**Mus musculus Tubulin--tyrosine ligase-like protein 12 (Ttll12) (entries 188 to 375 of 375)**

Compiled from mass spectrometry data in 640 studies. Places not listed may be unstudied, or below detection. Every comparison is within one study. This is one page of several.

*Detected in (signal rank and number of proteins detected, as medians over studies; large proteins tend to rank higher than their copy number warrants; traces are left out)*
  Hoxb8-derived macrophages	no. 1800 of 5100 (2 studies, 1200 to 2500)
  GT1-7 cells	no. 1500 of 3700 (1 study)
  bone marrow-derived macrophages	no. 1900 of 5600 (10 studies, middle half 1700 to 2100)
  cultured hippocampal neurons	no. 1700 of 4400 (1 study)
  peritoneal mast cells	no. 1800 of 4700 (1 study)
  aortic arch	no. 1100 of 1700 (1 study)
  fetal liver HSPCs	no. 1500 of 3300 (1 study)
  renal proximal tubule cells	no. 1200 of 2000 (1 study)
  epididymal white adipose tissue	no. 2000 of 5500 (4 studies, 1300 to 2900)
  cerebellum	no. 2100 of 6000 (7 studies, 950 to 3000)
  inhibitory forebrain neurons	no. 1700 of 3800 (1 study)
  spinal cord	no. 1500 of 3300 (5 studies, 1300 to 1900)
  hepatocytes	no. 2000 of 5400 (4 studies, 1200 to 4100)
  olfactory bulb	no. 1600 of 3600 (3 studies, 940 to 2400)
  spinal cord macrophages	no. 2500 of 8400 (1 study)
  cultured microglia	no. 2300 of 7000 (1 study)
  Pfa1 embryonic fibroblasts	no. 1200 of 1900 (1 study)
  brain	no. 2000 of 5500 (36 studies, middle half 1700 to 2600)
  colon	no. 1700 of 3900 (9 studies, middle half 1400 to 1900)
  intestine	no. 2400 of 7600 (3 studies, 1900 to 3700)
  aorta	no. 1800 of 4400 (3 studies, 1200 to 2900)
  dorsal root ganglion macrophages	no. 1200 of 1900 (1 study)
  colon epithelial cells	no. 2100 of 5800 (4 studies, 600 to 2200)
  cerebrospinal fluid	no. 1500 of 2800 (1 study)
  brainstem	no. 2000 of 5000 (2 studies, 1900 to 2100)
  Paneth cells (Mus musculus with Salmonella enterica)	no. 1900 of 4600 (1 study)
  cecum	no. 1900 of 4200 (1 study)
  RAW264.7 cells (Mus musculus with Streptococcus suis)	no. 1500 of 2800 (1 study)
  round spermatids	no. 2300 of 6100 (2 studies, 2100 to 2400)
  spleen B cells	no. 2200 of 5900 (2 studies, 2100 to 2400)
  alveolar macrophages	no. 1800 of 4000 (1 study)
  left atrium	no. 2200 of 5500 (1 study)
  cerebral cortex	no. 2000 of 4800 (14 studies, middle half 1600 to 2500)
  Paneth cells	no. 2000 of 4600 (1 study)
  RIL-175 cells	no. 1300 of 1900 (1 study)
  hippocampus	no. 2100 of 4800 (29 studies, middle half 1600 to 2500)
  adipose tissue	no. 2400 of 6500 (1 study)
  thalamus	no. 2800 of 8800 (1 study)
  3T3-L1 adipocytes	no. 1600 of 3000 (1 study)
  forebrain excitatory neurons	no. 2100 of 4700 (1 study)
  quadriceps muscle	no. 2100 of 4700 (2 studies, 1800 to 2300)
  liver	no. 2200 of 5300 (64 studies, middle half 2000 to 2600)
  glomerulus	no. 2400 of 6100 (3 studies, 1000 to 3700)
  microglia	no. 2300 of 5600 (10 studies, middle half 1800 to 2500)
  sperm	no. 2100 of 4600 (2 studies, 2000 to 2300)
  corpus callosum	no. 2300 of 5100 (2 studies, 2000 to 2600)
  submandibular gland	no. 2000 of 3900 (1 study)
  KPK cells	no. 1900 of 3700 (1 study)
  skeletal muscle	no. 2000 of 3800 (7 studies, 1300 to 2400)
  osteoclasts	no. 1900 of 3400 (1 study)
  right ventricle	no. 2300 of 4900 (3 studies, 2200 to 3100)
  glomerular endothelial cells	no. 2100 of 4000 (1 study)
  tibialis anterior muscle	no. 1800 of 3000 (1 study)
  cortical thymic epithelial cells	no. 1800 of 2900 (1 study)
  brown adipose tissue	no. 2200 of 4600 (9 studies, middle half 1700 to 2500)
  heart	no. 2300 of 4700 (18 studies, middle half 1700 to 2600)
  alveolar type 2 cells	no. 2000 of 3700 (1 study)
  mixed forebrain culture	no. 1900 of 3300 (1 study)
  cortex	no. 2500 of 5400 (2 studies, 2200 to 2700)
  gonadal white adipocytes	no. 2900 of 7600 (1 study)
  nucleus accumbens	no. 2500 of 5400 (1 study)
  peritoneal exudate cells	no. 2300 of 4700 (1 study)
  brain endothelial cells	no. 2400 of 4900 (4 studies, 1400 to 3000)
  mesangial cells	no. 2000 of 3500 (1 study)
  marginal zone B cells	no. 2400 of 4900 (1 study)
  soleus muscle	no. 2400 of 4800 (5 studies, 1400 to 2500)
  splenic marginal zone B cells	no. 2400 of 4900 (1 study)
  dorsal root ganglion	no. 3200 of 8800 (2 studies, 3200 to 3300)
  skin	no. 1800 of 2600 (3 studies, 1000 to 1900)
  heart left ventricle	no. 2500 of 5000 (3 studies, 2300 to 3300)
  saliva	no. 1800 of 2700 (1 study)
  prefrontal cortex	no. 2600 of 5600 (4 studies, 2200 to 3300)
  hematopoietic progenitor cells	no. 2900 of 6600 (1 study)
  lung neutrophils	no. 2300 of 4200 (1 study)
  primary hepatocytes	no. 2500 of 4900 (2 studies, 1900 to 3100)
  Hoxb8-derived neutrophils	no. 2200 of 3900 (1 study)
  frontal cortex	no. 2600 of 5400 (2 studies, 2400 to 2800)
  bone marrow monocytes	no. 2300 of 4100 (1 study)
  small intestine epithelium	no. 2300 of 4200 (2 studies, 1900 to 2800)
  cardiomyocytes	no. 2700 of 5800 (2 studies, 2300 to 3200)
  pluripotent stem cells	no. 3000 of 7000 (1 study)
  peritoneal macrophages	no. 3000 of 6800 (1 study)
  macrophages	no. 2700 of 5500 (2 studies, 1900 to 3600)
  left ventricle	no. 2600 of 4900 (4 studies, 2200 to 2900)
  blood basophils	no. 2300 of 3700 (1 study)
  gastrocnemius muscle	no. 2400 of 4100 (3 studies, 1300 to 2400)
  intestinal epithelial cells	no. 3200 of 7300 (1 study)
  hepatoma cells	no. 3500 of 8600 (1 study)
  striatum	no. 2900 of 5700 (7 studies, 1300 to 3600)
  circle of Willis	no. 2400 of 4000 (1 study)
  lineage-negative bone marrow cells	no. 2400 of 4000 (1 study)
  hippocampal CA pyramidal cell layer	no. 2400 of 3800 (1 study)
  sublingual gland	no. 2500 of 3900 (1 study)
  dentate gyrus granule cell layer	no. 2500 of 3700 (1 study)
  right atrium	no. 3200 of 5500 (2 studies, 2700 to 3800)
  splenic red pulp macrophages	no. 3500 of 6400 (1 study)
  cortical GFP-negative cells	no. 3100 of 4700 (1 study)
  blood myeloid cells	no. 3600 of 6000 (1 study)
  mammary xenograft tumor (Homo sapiens with Mus musculus)	no. 4300 of 8100 (1 study)
  colon epithelium (Mus musculus with Citrobacter rodentium)	no. 3900 of 6300 (1 study)

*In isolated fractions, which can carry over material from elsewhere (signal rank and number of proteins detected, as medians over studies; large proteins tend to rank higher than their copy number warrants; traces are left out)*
  primary myoblasts, cytoplasm	no. 300 of 3800 (1 study)
  mesothelial cells, cytosol	no. 370 of 4200 (1 study)
  C2C12 cells, cytoplasm	no. 490 of 6900 (1 study)
  embryonic fibroblasts, cytoplasm	no. 260 of 2000 (1 study)
  MC38 cells, culture medium	no. 410 of 1800 (1 study)
  small intestinal epithelial cells, cytosol	no. 710 of 4900 (1 study)
  iKras PDAC cells, RNA-bound proteins (OOPS interface)	no. 490 of 2200 (1 study)
  stem cells, chromatin	no. 750 of 4600 (1 study)
  cortical neuron neurites, neurites	no. 750 of 4500 (1 study)
  hepatic stellate cells, cytosol	no. 640 of 3100 (1 study)
  MH-S cells, extracellular vesicles	no. 750 of 4300 (1 study)
  brain endothelial cells, extracellular vesicles	no. 850 of 4900 (1 study)
  iKras PDAC cells, OOPS organic phase	no. 640 of 2600 (1 study)
  bone marrow, cytoplasm	no. 1100 of 7300 (1 study)
  pancreatic cancer cells, culture medium	no. 680 of 2800 (1 study)
  lung, nuclear extract	no. 1200 of 7400 (1 study)
  E0771 LM2 cells, plasma membrane	no. 840 of 3300 (1 study)
  embryonic stem cells, cytosol	no. 870 of 3300 (1 study)
  9091 pancreatic cancer cells, culture medium	no. 800 of 2700 (1 study)
  astrocytes, culture medium	no. 900 of 3400 (1 study)
  lung, extracellular vesicles	no. 930 of 3600 (1 study)
  brain, synaptoneurosomes	no. 1000 of 4300 (1 study)
  embryonic fibroblasts, membranes	no. 980 of 3700 (1 study)
  cortical neuron soma, soma	no. 1200 of 5800 (1 study)
  embryonic stem cells, nucleus	no. 1200 of 4200 (1 study)
  kidney, nuclear extract	no. 1800 of 7200 (1 study)
  liver, nuclear extract	no. 1800 of 6500 (1 study)
  mesothelial cells, membranes	no. 1700 of 6000 (1 study)
  liver, cytoplasm	no. 1900 of 6600 (1 study)
  hippocampus, cytosol	no. 2100 of 7800 (1 study)
  brain microvessels, microvascular fragments	no. 2400 of 9100 (1 study)
  bone marrow, membranes	no. 2500 of 8900 (1 study)
  cerebral cortex, cytosol	no. 2400 of 8200 (1 study)
  cerebral cortex, synaptoneurosomes	no. 2600 of 8600 (1 study)

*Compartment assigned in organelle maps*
  actin-binding proteins	cortical neurons, primary neurons
  cytosol	E14TG2a cells
  cytoplasm	liver

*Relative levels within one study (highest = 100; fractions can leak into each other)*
  thymus 100, spleen 17, lung 7, kidney 3
  4-cell embryo 100, late 2-cell embryo 96, 8-cell embryo 95, morula 95, down to blastocyst 49
  spleen 100, bone marrow 91, lung 62, gonadal adipose tissue 60, down to small intestine 27
  sciatic nerve 100, paw skin 37, dorsal spinal cord 33, dorsal root ganglion 23
  fractions of neural stem cells: cytosol 100, whole 47, nucleus 6
  fractions of 4T1 cells: small extracellular vesicles 100, large extracellular vesicles 96, 2800 g pellet 60, blebbisomes 49, down to motile vesicles 25

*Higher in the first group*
  anti-IgM + anti-CD40 (40 h) vs naive — B cells purified from lymph nodes of adult C57BL/6 mice — 1.6× (n=3)
  anti-IgM + anti-CD40 + IL-4 (40 h) vs naive — B cells purified from lymph nodes of adult C57BL/6 mice — 1.7× (n=3)
  anti-IgM + IL-4 (40 h) vs naive — B cells purified from lymph nodes of adult C57BL/6 mice — 1.6× (n=3)
  leukemia with heterozygous mutant IL7R vs control pro/pre-B cells — sorted CD45-intermediate B220-intermediate IgM-negative pro- and pre-B cell precursors from bone marrow of mice — 1.6× (n=3)
  leukemia with homozygous mutant IL7R vs control pro/pre-B cells — sorted CD45-intermediate B220-intermediate IgM-negative pro- and pre-B cell precursors from bone marrow of mice — 1.7× (n=3)
  day 3 vs day 0 of reprogramming, CYLD-deficient — mouse embryonic fibroblasts and early iPSC colonies during reprogramming with Yamanaka factors — 1.5× (n=3)
  medium from Atg7 knockout adipocytes vs medium from wild type adipocytes, both on high-fat diet — medium conditioned for 24 h by gonadal white adipose tissue adipocytes from high-fat-diet-fed mice — 1.7× (n=4)
  heterozygous Chchd10 mutant knock-in vs wild type — heart tissue of mice — 1.6× (n=4)
  unilateral ureteral obstruction vs sham operation — kidney of adult mice — 1.7× (n=5)
  hepatocyte-specific Atg7 knockout vs control — cytoplasmic fraction of livers from 3-month-old C57BL/6 mice — 2.2×
  hepatocyte Atg7 knockout with p62 S351A vs control — cytoplasmic fraction of livers from 3-month-old C57BL/6 mice — 1.7×
  brigatinib vs DMSO — mouse lung tumor-derived cells expressing Eml4-Alk variant 1 — 2.9× (n=4)
  24 h 2D culture of primary hepatocytes vs whole liver — primary hepatocytes isolated from liver of adult male C57BL/6NTac mice and 2D-cultured vs liver of adult male C57BL/6NTac mice — quantified only in Cultured 24 h (n=8)
  exercise training vs sedentary — triceps muscle of mice — 2× (n=5)

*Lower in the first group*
  blastocyst vs full-grown oocyte — blastocysts from C57BL/6J female x PWK/PhJ male mice, cultured in vitro from 8-cell embryos vs full-grown oocytes of C57BL/6J female mice — 2.1× (n=2)
  4 weeks vs 1 week of age — brain of C57BL/6J mice — 1.8× (n=9)
  wild-type C. rodentium-attached cells (6 dpi) vs uninfected — EpCAM+ colonic epithelial cells sorted from distal colon of C57BL/6 mice — 1.6× (n=3)
  CRM12 C. rodentium-attached cells (6 dpi) vs uninfected — EpCAM+ colonic epithelial cells sorted from distal colon of C57BL/6 mice — 2.1× (n=3)
  CYLD-deficient vs wild-type, day 3 of reprogramming — mouse embryonic fibroblasts and early iPSC colonies during reprogramming with Yamanaka factors — 1.5× (n=3)
  CYLD-deficient vs wild-type, day 4 of reprogramming — mouse embryonic fibroblasts and early iPSC colonies during reprogramming with Yamanaka factors — 1.8× (n=3)
  day 4 neutrophils vs day 0 progenitors, control cells — neutrophils differentiated from mouse Hoxb8 cells for 4 days vs mouse Hoxb8 cell-derived progenitors, before differentiation — 1.8× (n=3)
  p62 T352A knock-in vs p62 wild type, both with hepatocyte Atg7 knockout — cytoplasmic fraction of livers from 3-month-old C57BL/6 mice — 1.7×
  tirapazamine-resistant subline (kept in 5 µM tirapazamine) vs parental line — mouse MH22a hepatoma cells — 1.3× (n=3)
  4F mini-oocytes (day 21) vs in vivo fully grown oocytes — oocyte-like cells (mini-oocytes) induced in culture from mouse embryonic stem cells vs fully grown oocytes collected from ovaries of mice — 3× (n=3)
  8F mini-oocytes (day 21) vs in vivo fully grown oocytes — oocyte-like cells (mini-oocytes) induced in culture from mouse embryonic stem cells vs fully grown oocytes collected from ovaries of mice — 2.7× (n=3)
  valinomycin vs vehicle — mouse NIH-3T3 fibroblasts — 1.7× (n=3)
  8 weeks vs 4 weeks of age — spleen of C57BL/6J mice — 1.5× (n=10)

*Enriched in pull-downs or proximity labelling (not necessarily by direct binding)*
  hydroxylamine-treated vs no-hydroxylamine control, untreated cells — acyl-biotin exchange pull-downs from immortalized mouse bone marrow-derived macrophages — 2.5× (n=3)

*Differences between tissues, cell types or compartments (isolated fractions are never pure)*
  MoVes vs small EVs — extracellular vesicles from mouse 4T1 breast cancer cells — 3.5× lower (n=3)
  MoVes vs large EVs — extracellular vesicles from mouse 4T1 breast cancer cells — 4.3× lower (n=3)
  brain capillary fraction vs whole brain lysate — Mus musculus — 3.6× lower (n=4)
  nuclear extract vs cytosolic fraction — fractions of E14 mouse embryonic stem cells — 7.2× lower (n=2)
  left atrium vs left ventricle — heart tissue of mice — 1.7× higher (n=3)
  lung vs kidney — Mus musculus — 1.8× higher (n=3)
  lung vs liver, ZT7 — Mus musculus nuclear extract — 2.1× higher (n=3)
  nucleus vs whole cell input — mouse neural stem cells — 7.9× lower (n=4)
  nucleus vs cytosol — mouse neural stem cells — 17× lower (n=4)
  sorted mast cells vs total peritoneal exudate cells — Mus musculus — 2.2× higher (n=6)
  pDC vs cDC1 — Mus musculus — 1.5× higher (n=4)
  preCFU-E vs preMegE, both wild type — Mus musculus — 1.8× higher (n=3)
  exosomes vs parental cell lysate — Mus musculus T-cell blasts — 1.6× lower (n=3)
  thymus vs spleen — Mus musculus — 5× higher (n=3)

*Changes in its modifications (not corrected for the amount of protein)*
  S11 phosphorylation (Q3UDE2): dexamethasone vs untreated, both unstimulated — mouse 3T3-L1 adipocytes differentiated in culture — 1.5× lower (n=4)
  S11 phosphorylation (Q3UDE2): ErbB2 knock-in with ERRα knockout vs wild type — hearts of 15-week-old male FVB mice — 2× higher (n=5)
  S290 phosphorylation (Q3UDE2): HBSS starvation (1 h) vs fed DMEM, in ULK1-re-expressing cells — ULK1/ULK2 double knockout mouse embryonic fibroblasts — 1.6× higher (n=5)